**Oryza sativa Os12g0630200 protein (LOC_Os12g43450)**

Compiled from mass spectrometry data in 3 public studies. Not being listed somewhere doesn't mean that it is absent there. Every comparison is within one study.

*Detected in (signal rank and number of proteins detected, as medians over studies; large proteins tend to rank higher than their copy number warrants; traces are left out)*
leaf; no. 980 of 4500 (2 studies, 820 to 1100)
shoot; no. 1000 of 4300 (1 study)
shoot (Oryza sativa with Rhizoctonia solani); no. 1300 of 4300 (1 study)
leaf (Oryza sativa with Magnaporthe oryzae); no. 1100 of 2300 (1 study)

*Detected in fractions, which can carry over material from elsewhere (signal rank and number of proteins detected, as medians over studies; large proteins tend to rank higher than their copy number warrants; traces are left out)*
shoot, extracellular vesicles; no. 180 of 3900 (1 study)
shoot, extracellular vesicles (Oryza sativa with Rhizoctonia solani); no. 240 of 3300 (1 study)